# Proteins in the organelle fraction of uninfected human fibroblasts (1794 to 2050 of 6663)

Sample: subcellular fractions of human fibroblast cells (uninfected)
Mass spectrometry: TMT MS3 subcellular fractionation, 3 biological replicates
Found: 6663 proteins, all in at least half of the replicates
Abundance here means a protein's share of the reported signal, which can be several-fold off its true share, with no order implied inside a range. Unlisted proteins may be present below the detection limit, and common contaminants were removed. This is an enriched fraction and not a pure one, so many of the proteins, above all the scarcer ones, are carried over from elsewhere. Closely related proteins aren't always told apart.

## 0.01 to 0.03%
gene,accession,description,annotated_in
ABCC4,O15439,ATP-binding cassette sub-family C member 4,basolateral cell membrane and apical cell membrane
ABR,Q12979,Active breakpoint cluster region-related protein,cell projection and dendritic spine
ACADS,P16219,"Short-chain specific acyl-CoA dehydrogenase, mitochondrial",mitochondrion
AIMP1,Q12904,Aminoacyl tRNA synthase complex-interacting multifunctional protein 1,nucleus and cytoplasm
AKAP11,Q9UKA4,A-kinase anchor protein 11,cytoplasm and cytoskeleton
AKAP12,Q02952,A-kinase anchor protein 12,cytoplasm and cell cortex
ALDH4A1,P30038,"Delta-1-pyrroline-5-carboxylate dehydrogenase, mitochondrial",mitochondrion
ALDH6A1,Q02252,"Methylmalonate-semialdehyde/malonate-semialdehyde dehydrogenase [acylating], mitochondrial",mitochondrion
APEX1,P27695,DNA repair nuclease/redox regulator APEX1,nucleus and nucleolus
ARF4,P18085,ADP-ribosylation factor 4,Golgi and membrane
ARFIP1,P53367,Arfaptin-1,Golgi
ARHGEF10,O15013,Rho guanine nucleotide exchange factor 10,
ARHGEF17,Q96PE2,Rho guanine nucleotide exchange factor 17,
ARL6IP5,O75915,PRA1 family protein 3,endoplasmic reticulum and cell membrane
ARPC4,P59998,Actin-related protein 2/3 complex subunit 4,cytoplasm and cytoskeleton
ASCC1,Q8N9N2,Activating signal cointegrator 1 complex subunit 1,nucleus
ATP1B1,P05026,Sodium/potassium-transporting ATPase subunit beta-1,cell membrane and apical cell membrane
ATP5MG,O75964,"ATP synthase F(0) complex subunit g, mitochondrial",mitochondrion
ATXN10,Q9UBB4,Ataxin-10,cytoplasm and perinuclear region
BCAR1,P56945,Breast cancer anti-estrogen resistance protein 1,cell junction and focal adhesion
BCAR3,O75815,Breast cancer anti-estrogen resistance protein 3,cytoplasm and cell junction
BCAT2,O15382,"Branched-chain-amino-acid aminotransferase, mitochondrial",mitochondrion
BGN,P21810,Biglycan,secreted and extracellular space
BLTP3B,A0JNW5,Bridge-like lipid transfer protein family member 3B,cytoplasm and cytosol
BMP2K,Q9NSY1,BMP-2-inducible protein kinase,nucleus
BPTF,Q12830,Nucleosome-remodeling factor subunit BPTF,cytoplasm and nucleus
BTN2A1,Q7KYR7,Butyrophilin subfamily 2 member A1,membrane
CAMK2G,Q13555,Calcium/calmodulin-dependent protein kinase type II subunit gamma,sarcoplasmic reticulum membrane
CDKAL1,Q5VV42,Threonylcarbamoyladenosine tRNA methylthiotransferase,endoplasmic reticulum
CELF1,Q92879,CUGBP Elav-like family member 1,nucleus and cytoplasm
CHD3,Q12873,Chromodomain-helicase-DNA-binding protein 3,nucleus and pml body
CLPP,Q16740,"ATP-dependent Clp protease proteolytic subunit, mitochondrial",mitochondrion
CLPTM1,O96005,Putative lipid scramblase CLPTM1,membrane
CNBP,P62633,CCHC-type zinc finger nucleic acid binding protein,nucleus and cytoplasm
CNN1,P51911,Calponin-1,
COG5,Q9UP83,Conserved oligomeric Golgi complex subunit 5,cytoplasm and cytosol
COL4A2,P08572,Collagen alpha-2(IV) chain,secreted and extracellular space
COMMD10,Q9Y6G5,COMM domain-containing protein 10,cytoplasm and nucleus
COPE,O14579,Coatomer subunit epsilon,cytoplasm and Golgi
CPQ,Q9Y646,Carboxypeptidase Q,endoplasmic reticulum and Golgi
CSGALNACT2,Q8N6G5,Chondroitin sulfate N-acetylgalactosaminyltransferase 2,Golgi
CSNK1A1,P48729,Casein kinase I isoform alpha,cytoplasm and cytoskeleton
CSNK1G3,Q9Y6M4,Casein kinase I isoform gamma-3,cytoplasm
CWF19L1,Q69YN2,CWF19-like protein 1,
CYP20A1,Q6UW02,Cytochrome P450 20A1,membrane
DBT,P11182,"Lipoamide acyltransferase component of branched-chain alpha-keto acid dehydrogenase complex, mitochondrial",mitochondrion
DCBLD1,Q8N8Z6,"Discoidin, CUB and LCCL domain-containing protein 1",membrane
DCLK2,Q8N568,Serine/threonine-protein kinase DCLK2,cytoplasm and cytoskeleton
DCTN4,Q9UJW0,Dynactin subunit 4,cytoplasm and cytoskeleton
DDX27,Q96GQ7,Probable ATP-dependent RNA helicase DDX27,nucleus and nucleolus
DDX42,Q86XP3,ATP-dependent RNA helicase DDX42,cytoplasm and nucleus
DGKA,P23743,Diacylglycerol kinase alpha,cytoplasm and cytosol
DIDO1,Q9BTC0,Death-inducer obliterator 1,cytoplasm and nucleus
DLGAP5,Q15398,Disks large-associated protein 5,nucleus and cytoplasm
DSEL,Q8IZU8,Dermatan-sulfate epimerase-like protein,membrane
EFNB2,P52799,Ephrin-B2,cell membrane and cell junction
EFR3A,Q14156,Protein EFR3 homolog A,cell membrane and cytoplasm
EIF4E2,O60573,Eukaryotic translation initiation factor 4E type 2,cytoplasm and p-body
EIF4ENIF1,Q9NRA8,Eukaryotic translation initiation factor 4E transporter,cytoplasm and p-body
EPG5,Q9HCE0,Ectopic P granules protein 5 homolog,cytoplasm and perinuclear region
ERGIC1,Q969X5,Endoplasmic reticulum-Golgi intermediate compartment protein 1,endoplasmic reticulum and Golgi
EXT1,Q16394,Exostosin-1,Golgi and endoplasmic reticulum
FAHD1,Q6P587,"Oxaloacetate tautomerase FAHD1, mitochondrial",mitochondrion and cytoplasm
FAM20B,O75063,Glycosaminoglycan xylosylkinase,Golgi
FBL,P22087,rRNA 2'-O-methyltransferase fibrillarin,nucleus and nucleolus
FEN1,P39748,Flap endonuclease 1,nucleus and nucleolus
FILIP1L,Q4L180,Filamin A-interacting protein 1-like,cytoplasm and membrane
FRMD6,Q96NE9,FERM domain-containing protein 6,cytoplasm and cell membrane
GAPVD1,Q14C86,GTPase-activating protein and VPS9 domain-containing protein 1,membrane and endosome
GAS6,Q14393,Growth arrest-specific protein 6,secreted
GET3,O43681,ATPase GET3,cytoplasm and endoplasmic reticulum
GFM2,Q969S9,"Ribosome-releasing factor 2, mitochondrial",mitochondrion
GLA,P06280,Alpha-galactosidase A,lysosome
GLRX3,O76003,Glutaredoxin-3,cytoplasm and cytosol
GPNMB,Q14956,Transmembrane glycoprotein NMB,cell membrane and melanosome membrane
GPRIN1,Q7Z2K8,G protein-regulated inducer of neurite outgrowth 1,cell membrane and cell projection
GRIPAP1,Q4V328,GRIP1-associated protein 1,early endosome membrane and recycling endosome membrane
GSK3A,P49840,Glycogen synthase kinase-3 alpha,
GTF3C1,Q12789,General transcription factor 3C polypeptide 1,nucleus
GTPBP4,Q9BZE4,GTP-binding protein 4,nucleus and nucleolus
H1-3,P16402,Histone H1.3,nucleus and chromosome
HMGB2,P26583,High mobility group protein B2,nucleus and chromosome
HP1BP3,Q5SSJ5,Heterochromatin protein 1-binding protein 3,nucleus and chromosome
IPO9,Q96P70,Importin-9,cytoplasm and nucleus
KDSR,Q06136,3-ketodihydrosphingosine reductase,endoplasmic reticulum
KHDRBS1,Q07666,"KH domain-containing, RNA-binding, signal transduction-associated protein 1",nucleus and cytoplasm
KIF20A,O95235,Kinesin-like protein KIF20A,Golgi and cytoplasm
KIFBP,Q96EK5,KIF-binding protein,cytoplasm and cytoskeleton
KLC2,Q9H0B6,Kinesin light chain 2,cytoplasm and cytoskeleton
KMT2A,Q03164,Histone-lysine N-methyltransferase 2A,nucleus
KPNA1,P52294,Importin subunit alpha-5,cytoplasm and nucleus
LBR,Q14739,Delta(14)-sterol reductase LBR,nucleus and endoplasmic reticulum
LGMN,Q99538,Legumain,lysosome
LPCAT2,Q7L5N7,Lysophosphatidylcholine acyltransferase 2,endoplasmic reticulum and Golgi
LRRFIP1,Q32MZ4,Leucine-rich repeat flightless-interacting protein 1,nucleus and cytoplasm
MACO1,Q8N5G2,Macoilin,nucleus and cell projection
MALT1,Q9UDY8,Mucosa-associated lymphoid tissue lymphoma translocation protein 1,cytoplasm and perinuclear region
MAP2K3,P46734,Dual specificity mitogen-activated protein kinase kinase 3,
MAP4K5,Q9Y4K4,Mitogen-activated protein kinase kinase kinase kinase 5,cytoplasm
MAPK1,P28482,Mitogen-activated protein kinase 1,cytoplasm and cytoskeleton
MCCC1,Q96RQ3,"Methylcrotonoyl-CoA carboxylase subunit alpha, mitochondrial",mitochondrion
MCFD2,Q8NI22,Multiple coagulation factor deficiency protein 2,endoplasmic reticulum and Golgi
MESD,Q14696,LRP chaperone MESD,endoplasmic reticulum
MIA2,Q96PC5,Melanoma inhibitory activity protein 2,endoplasmic reticulum
MICAL1,Q8TDZ2,[F-actin]-monooxygenase MICAL1,cytoplasm and cytoskeleton
MID1,O15344,E3 ubiquitin-protein ligase Midline-1,cytoplasm and cytoskeleton
MINK1,Q8N4C8,Misshapen-like kinase 1,cytoplasm and postsynaptic density
MIX23,Q4VC31,Protein MIX23,
MRPL16,Q9NX20,Large ribosomal subunit protein uL16m,mitochondrion
MRPL3,P09001,Large ribosomal subunit protein uL3m,mitochondrion
MRPL4,Q9BYD3,Large ribosomal subunit protein uL4m,mitochondrion
MRPL46,Q9H2W6,Large ribosomal subunit protein mL46,mitochondrion
MRPL9,Q9BYD2,Large ribosomal subunit protein bL9m,mitochondrion
MRPS10,P82664,Small ribosomal subunit protein uS10m,mitochondrion
MRPS27,Q92552,Small ribosomal subunit protein mS27,cytoplasm and mitochondrion
MRPS30,Q9NP92,Large ribosomal subunit protein mL65,mitochondrion
MRPS34,P82930,Small ribosomal subunit protein mS34,mitochondrion
MSH2,P43246,DNA mismatch repair protein Msh2,nucleus and chromosome
MTCH2,Q9Y6C9,Mitochondrial carrier homolog 2,mitochondrion
MTMR10,Q9NXD2,Myotubularin-related protein 10,
MTPAP,Q9NVV4,"Poly(A) RNA polymerase, mitochondrial",cytoplasm and mitochondrion
MXRA7,P84157,Matrix-remodeling-associated protein 7,membrane
MYL6B,P14649,Myosin light chain 6B,
NAMPT,P43490,Nicotinamide phosphoribosyltransferase,nucleus and cytoplasm
NDUFA4,O00483,Cytochrome c oxidase subunit NDUFA4,mitochondrion
NDUFA8,P51970,NADH dehydrogenase [ubiquinone] 1 alpha subcomplex subunit 8,mitochondrion
NDUFAF1,Q9Y375,"Complex I intermediate-associated protein 30, mitochondrial",mitochondrion
NDUFAF2,Q8N183,NADH dehydrogenase [ubiquinone] 1 alpha subcomplex assembly factor 2,mitochondrion
NDUFB11,Q9NX14,"NADH dehydrogenase [ubiquinone] 1 beta subcomplex subunit 11, mitochondrial",mitochondrion
NDUFV3,P56181,"NADH dehydrogenase [ubiquinone] flavoprotein 3, mitochondrial",mitochondrion
NENF,Q9UMX5,Neudesin,secreted and extracellular space
NFKB1,P19838,Nuclear factor NF-kappa-B p105 subunit,cytoplasm and nucleus
NHERF2,Q15599,Na(+)/H(+) exchange regulatory cofactor NHE-RF2,endomembrane system and nucleus
NID2,Q14112,Nidogen-2,secreted and extracellular space
NOA1,Q8NC60,Nitric oxide-associated protein 1,mitochondrion
NOLC1,Q14978,Nucleolar and coiled-body phosphoprotein 1,nucleus and nucleolus
NPLOC4,Q8TAT6,Nuclear protein localization protein 4 homolog,cytoplasm and cytosol
NSD2,O96028,Histone-lysine N-methyltransferase NSD2,nucleus and chromosome
NT5C3A,Q9H0P0,Cytosolic 5'-nucleotidase 3A,cytoplasm and endoplasmic reticulum
NUP107,P57740,Nuclear pore complex protein Nup107,nucleus and nuclear pore complex
NUP88,Q99567,Nuclear pore complex protein Nup88,nucleus and nuclear pore complex
OCC1,Q8TAD7,Overexpressed in colon carcinoma 1 protein,
OXA1L,Q15070,Mitochondrial inner membrane protein OXA1L,mitochondrion
PBRM1,Q86U86,Protein polybromo-1,nucleus
PCNA,P12004,Proliferating cell nuclear antigen,nucleus
PELO,Q9BRX2,Protein pelota homolog,cytoplasm
PGM3,O95394,Phosphoacetylglucosamine mutase,
PHIP,Q8WWQ0,PH-interacting protein,nucleus
PNN,Q9H307,Pinin,nucleus and cell junction
POTEF,A5A3E0,POTE ankyrin domain family member F,cytoplasm and cell cortex
PPIP5K2,O43314,Inositol hexakisphosphate and diphosphoinositol-pentakisphosphate kinase 2,cytoplasm and cytosol
PPP1R12C,Q9BZL4,Protein phosphatase 1 regulatory subunit 12C,cytoplasm and cytoskeleton
PRKAR1A,P10644,cAMP-dependent protein kinase type I-alpha regulatory subunit,cell membrane
PRORP,O15091,Mitochondrial ribonuclease P catalytic subunit,mitochondrion
PRPF19,Q9UMS4,Pre-mRNA-processing factor 19,nucleus and nucleoplasm
PRPF3,O43395,U4/U6 small nuclear ribonucleoprotein Prp3,nucleus
PSMA4,P25789,Proteasome subunit alpha type-4,cytoplasm and nucleus
PSMA6,P60900,Proteasome subunit alpha type-6,cytoplasm and nucleus
PSMA7,O14818,Proteasome subunit alpha type-7,cytoplasm and nucleus
PTK2,Q05397,Focal adhesion kinase 1,cell junction and focal adhesion
PTPN12,Q05209,Tyrosine-protein phosphatase non-receptor type 12,cytoplasm and cell junction
PURB,Q96QR8,Transcriptional regulator protein Pur-beta,nucleus
PXN,P49023,Paxillin,cytoplasm and cytoskeleton
RAB2A,P61019,Ras-related protein Rab-2A,endoplasmic reticulum and melanosome
RAB4B,P61018,Ras-related protein Rab-4B,cell membrane and early endosome membrane
RAB5A,P20339,Ras-related protein Rab-5A,cell membrane and early endosome membrane
RABGEF1,Q9UJ41,Rab5 GDP/GTP exchange factor,cytoplasm and early endosome
RAP2C,Q9Y3L5,Ras-related protein Rap-2c,cytoplasm and recycling endosome membrane
RASA1,P20936,Ras GTPase-activating protein 1,cytoplasm
RBM25,P49756,RNA-binding protein 25,nucleus and cytoplasm
RBM28,Q9NW13,RNA-binding protein 28,nucleus and nucleolus
RBMS2,Q15434,"RNA-binding motif, single-stranded-interacting protein 2",nucleus
RFC4,P35249,Replication factor C subunit 4,nucleus
RIPK1,Q13546,Receptor-interacting serine/threonine-protein kinase 1,cytoplasm and cell membrane
RMC1,Q96DM3,Regulator of MON1-CCZ1 complex,lysosome and late endosome membrane
RMDN3,Q96TC7,Regulator of microtubule dynamics protein 3,mitochondrion and cytoplasm
RND3,P61587,Rho-related GTP-binding protein RhoE,Golgi
RNF20,Q5VTR2,E3 ubiquitin-protein ligase BRE1A,nucleus
RRAS2,P62070,Ras-related protein R-Ras2,cell membrane and Golgi
RUFY2,Q8WXA3,RUN and FYVE domain-containing protein 2,nucleus
SAMD4B,Q5PRF9,Protein Smaug homolog 2,cytoplasm and nucleus
SAMD9L,Q8IVG5,Sterile alpha motif domain-containing protein 9-like,early endosome and mitochondrion
SARM1,Q6SZW1,NAD(+) hydrolase SARM1,cytoplasm and cell projection
SARS2,Q9NP81,"Serine--tRNA ligase, mitochondrial",mitochondrion
SASH1,O94885,SAM and SH3 domain-containing protein 1,cytoplasm
SCAMP3,O14828,Secretory carrier-associated membrane protein 3,membrane
SCARF2,Q96GP6,Scavenger receptor class F member 2,membrane
SEC62,Q99442,Translocation protein SEC62,endoplasmic reticulum
SEH1L,Q96EE3,Nucleoporin SEH1,chromosome and centromere
SEMA3A,Q14563,Semaphorin-3A,secreted
SEPTIN4,O43236,Septin-4,cytoplasm and cell projection
SH2D4A,Q9H788,SH2 domain-containing protein 4A,cytoplasm
SH3BP1,Q9Y3L3,SH3 domain-binding protein 1,cell projection and cell junction
SH3GLB1,Q9Y371,Endophilin-B1,cytoplasm and Golgi
SH3GLB2,Q9NR46,Endophilin-B2,cytoplasm
SHOC2,Q9UQ13,Leucine-rich repeat protein SHOC-2,cytoplasm and nucleus
SIPA1L1,O43166,Signal-induced proliferation-associated 1-like protein 1,cytoplasm and cytoskeleton
SLC2A1,P11166,"Solute carrier family 2, facilitated glucose transporter member 1",cell membrane and melanosome
SLC35B2,Q8TB61,Adenosine 3'-phospho 5'-phosphosulfate transporter 1,Golgi
SLC4A7,Q9Y6M7,Sodium bicarbonate cotransporter 3,basolateral cell membrane and apical cell membrane
SLIRP,Q9GZT3,"SRA stem-loop-interacting RNA-binding protein, mitochondrial",mitochondrion and nucleus
SMURF2,Q9HAU4,E3 ubiquitin-protein ligase SMURF2,nucleus and cytoplasm
SNAP29,O95721,Synaptosomal-associated protein 29,cytoplasm and Golgi
SPATS2,Q86XZ4,Spermatogenesis-associated serine-rich protein 2,cytoplasm
SPRYD7,Q5W111,SPRY domain-containing protein 7,
SRGAP2,O75044,SLIT-ROBO Rho GTPase-activating protein 2,cell membrane and cell projection
SRRM2,Q9UQ35,Serine/arginine repetitive matrix protein 2,nucleus
SRSF1,Q07955,Serine/arginine-rich splicing factor 1,cytoplasm and nucleus
STAT6,P42226,Signal transducer and activator of transcription 6,cytoplasm and nucleus
STING1,Q86WV6,Stimulator of interferon genes protein,endoplasmic reticulum and cytoplasm
STK24,Q9Y6E0,Serine/threonine-protein kinase 24,cytoplasm and nucleus
STRN,O43815,Striatin,cytoplasm and membrane
TANC1,Q9C0D5,Protein TANC1,postsynaptic density
TBC1D2,Q9BYX2,TBC1 domain family member 2A,cytoplasm and cytoplasmic vesicle
TBRG4,Q969Z0,FAST kinase domain-containing protein 4,mitochondrion
TCERG1,O14776,Transcription elongation regulator 1,nucleus
TCF25,Q9BQ70,Ribosome quality control complex subunit TCF25,nucleus and cytoplasm
TEX264,Q9Y6I9,Testis-expressed protein 264,endoplasmic reticulum and cytoplasmic vesicle
TGFB1,P01137,Transforming growth factor beta-1 proprotein,secreted and extracellular space
THRAP3,Q9Y2W1,Thyroid hormone receptor-associated protein 3,nucleus and nucleoplasm
TIMP3,P35625,Metalloproteinase inhibitor 3,secreted and extracellular space
TMPO,P42166,"Lamina-associated polypeptide 2, isoform alpha",nucleus and chromosome
TMX2,Q9Y320,Thioredoxin-related transmembrane protein 2,endoplasmic reticulum and mitochondrion
TNFRSF11B,O00300,Tumor necrosis factor receptor superfamily member 11B,secreted
TOR4A,Q9NXH8,Torsin-4A,membrane
TP53BP2,Q13625,Apoptosis-stimulating of p53 protein 2,cytoplasm and perinuclear region
TPP1,O14773,Tripeptidyl-peptidase 1,lysosome and melanosome
TPST1,O60507,Protein-tyrosine sulfotransferase 1,Golgi
TRHDE,Q9UKU6,Thyrotropin-releasing hormone-degrading ectoenzyme,membrane
TRIM3,O75382,Tripartite motif-containing protein 3,cytoplasm and early endosome
TSC2,P49815,Tuberin,lysosome and cytoplasm
TTC17,Q96AE7,Tetratricopeptide repeat protein 17,cytoplasm and cell membrane
TXN2,Q99757,"Thioredoxin, mitochondrial",mitochondrion
TXNIP,Q9H3M7,Thioredoxin-interacting protein,cytoplasm and nucleus
TXNRD1,Q16881,"Thioredoxin reductase 1, cytoplasmic",cytoplasm and nucleus
UAP1,Q16222,UDP-N-acetylhexosamine pyrophosphorylase,cytoplasm and cytosol
UBE2O,Q9C0C9,(E3-independent) E2 ubiquitin-conjugating enzyme,cytoplasm and nucleus
UBR5,O95071,E3 ubiquitin-protein ligase UBR5,nucleus and cytoplasm
UFD1,Q92890,Ubiquitin recognition factor in ER-associated degradation protein 1,nucleus and cytoplasm
URI1,O94763,Unconventional prefoldin RPB5 interactor 1,nucleus and cytoplasm
USE1,Q9NZ43,Vesicle transport protein USE1,endoplasmic reticulum
USP16,Q9Y5T5,Ubiquitin carboxyl-terminal hydrolase 16,nucleus and cytoplasm
UTP14A,Q9BVJ6,U3 small nucleolar RNA-associated protein 14 homolog A,nucleus and nucleolus
VASN,Q6EMK4,Vasorin,membrane and secreted
VBP1,P61758,Prefoldin subunit 3,cytoplasm and nucleus
VCPIP1,Q96JH7,Deubiquitinating protein VCPIP1,nucleus and cytoplasm
VPS29,Q9UBQ0,Vacuolar protein sorting-associated protein 29,cytoplasm and membrane
VPS52,Q8N1B4,Vacuolar protein sorting-associated protein 52 homolog,Golgi and endosome membrane
VPS8,Q8N3P4,Vacuolar protein sorting-associated protein 8 homolog,early endosome
VRK2,Q86Y07,Serine/threonine-protein kinase VRK2,cytoplasm and endoplasmic reticulum
VTI1A,Q96AJ9,Vesicle transport through interaction with t-SNAREs homolog 1A,cytoplasmic vesicle and Golgi
WNT5B,Q9H1J7,Protein Wnt-5b,secreted and extracellular space
YARS2,Q9Y2Z4,"Tyrosine--tRNA ligase, mitochondrial",mitochondrion
YKT6,O15498,Synaptobrevin homolog YKT6,cytoplasm and cytosol
YTHDF1,Q9BYJ9,YTH domain-containing family protein 1,cytoplasm and p-body
ZFPL1,O95159,Zinc finger protein-like 1,Golgi
ZFYVE16,Q7Z3T8,Zinc finger FYVE domain-containing protein 16,cytoplasm and early endosome membrane